# Zea mays GST3 – Glutathione S-transferase 3 [P04907]

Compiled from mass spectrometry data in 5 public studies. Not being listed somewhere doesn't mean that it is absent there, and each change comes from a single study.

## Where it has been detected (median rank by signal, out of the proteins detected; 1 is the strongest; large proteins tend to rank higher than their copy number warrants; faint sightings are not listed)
leaf (Zea mays with Bipolaris maydis)	#120 of 680 (1 study)
root	#240 of 1600 (2 studies, 150 to 320)
callus	#310 of 1400 (1 study)

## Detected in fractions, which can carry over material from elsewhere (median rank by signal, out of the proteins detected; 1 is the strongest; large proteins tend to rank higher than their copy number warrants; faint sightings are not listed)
leaf, depleted of abundant proteins	#85 of 2100 (1 study)

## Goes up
callus induced from immature embryo (one month) vs immature embryo [callus induced in culture from immature zygotic embryos of maize Tuxpeño VS-535 vs immature zygotic embryos of maize Tuxpeño VS-535]: quantified only in Callus from immature (n=3)
drought (10 days) vs well-watered, in inbred B73 [RuBisCO-depleted leaf extracts of maize inbred B73]: 1.7-fold (n=3)